AGD14 (Probable ADP-ribosylation factor GTPase-activating protein AGD14), Arabidopsis thaliana

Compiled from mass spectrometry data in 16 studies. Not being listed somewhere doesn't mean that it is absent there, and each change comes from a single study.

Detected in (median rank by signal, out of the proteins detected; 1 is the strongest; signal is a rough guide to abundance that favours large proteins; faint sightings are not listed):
- root — #3000 of 7300 (2 studies, 1800 to 4100)
- shoot — #2700 of 5200 (2 studies, 1900 to 3500)
- seedling — #3000 of 5600 (8 studies, middle half 2500 to 4000)
- cell suspension culture — #3200 of 4800 (1 study)

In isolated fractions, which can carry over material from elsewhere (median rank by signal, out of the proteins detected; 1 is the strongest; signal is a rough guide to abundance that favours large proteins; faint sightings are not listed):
- cultured cells, clathrin-coated vesicles — #430 of 3400 (1 study)

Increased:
- pNHP1 line vs wild type — leaves of 28-day-old Arabidopsis thaliana plants — 1.9× (n=3)

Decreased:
- 96 h white light vs 0 h (etiolated) — whole seedlings of Arabidopsis thaliana Col-0 grown 3 days in the dark — 1.6× (n=3)
- 150 mM NaCl for 2 days vs untreated, in Col-0 — seedlings of Arabidopsis thaliana Col-0 — 2.5× (n=3)

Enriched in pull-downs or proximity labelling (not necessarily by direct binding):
- MKK1-TurboID pull-down vs TurboID alone — streptavidin-enriched biotinylated proteins from aerial parts of estradiol-induced transgenic Arabidopsis thaliana plants — 5.4× (n=3)
- TurboID-YFP-LTI6b pull-down vs no-bait background control, in Col-0 — streptavidin pull-downs from 5-day-old Arabidopsis thaliana whole seedlings — quantified only in Col-0 LTI6b bait (n=3)
- TurboID-YFP-LTI6b pull-down vs no-bait background control, in cesa3je5 — streptavidin pull-downs from 5-day-old Arabidopsis thaliana whole seedlings — quantified only in je5 LTI6b bait (n=3)
- TurboID-YFP-LTI6b pull-down vs untagged Col-0 background — streptavidin pull-downs from biotin-treated Col-0 seedlings expressing TurboID-YFP-LTI6b vs streptavidin pull-downs from biotin-treated Col-0 seedlings without TurboID construct — quantified only in LTI6b in Col-0 (n=3)
- TurboID-YFP-LTI6b pull-down vs untagged rhm1-1 background — streptavidin pull-downs from biotin-treated rhm1-1 mutant seedlings expressing TurboID-YFP-LTI6b vs streptavidin pull-downs from biotin-treated rhm1-1 mutant seedlings without TurboID construct — quantified only in LTI6b in rhm1-1 (n=3)

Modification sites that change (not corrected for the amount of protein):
- S153 phosphorylation (Q8RXE7): phosphite vs phosphate-starved — Arabidopsis thaliana suspension cell cultures — 5.1× lower (n=3)
- S157 phosphorylation (Q8RXE7): phosphite vs phosphate-starved — Arabidopsis thaliana suspension cell cultures — 6.7× lower (n=3)
- Y154 phosphorylation (Q8RXE7): phosphite vs phosphate-starved — Arabidopsis thaliana suspension cell cultures — 4.4× lower (n=3)